# Itgb1bp2, Integrin beta-1-binding protein 2, Mus musculus

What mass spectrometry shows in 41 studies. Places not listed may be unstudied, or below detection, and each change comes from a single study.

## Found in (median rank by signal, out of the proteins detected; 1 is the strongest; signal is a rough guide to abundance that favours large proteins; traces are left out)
  muscle stem cells	no. 1300 of 6900 (1 study)
  blood plasma	no. 1200 of 2400 (1 study)
  diaphragm	no. 2100 of 6100 (1 study)
  tibialis anterior muscle	no. 1400 of 2500 (2 studies, 1300 to 1400)
  heart left ventricle	no. 2000 of 5000 (3 studies, 1700 to 2100)
  skeletal muscle	no. 1900 of 3800 (7 studies, 1100 to 2600)
  quadriceps muscle	no. 2100 of 4200 (2 studies, 1900 to 2200)
  right ventricle	no. 2500 of 4900 (3 studies, 2100 to 2700)
  left atrium	no. 2600 of 5300 (2 studies, 2200 to 3000)
  left ventricle	no. 2500 of 4900 (4 studies, 2000 to 3500)
  heart	no. 2400 of 4500 (18 studies, middle half 2200 to 2700)
  soleus muscle	no. 2500 of 4900 (4 studies, 2300 to 2800)
  gastrocnemius muscle	no. 2300 of 4100 (3 studies, 2200 to 2300)
  right atrium	no. 3000 of 5500 (2 studies, 2600 to 3400)

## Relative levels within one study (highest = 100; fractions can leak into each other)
  heart 100, skeletal muscle 97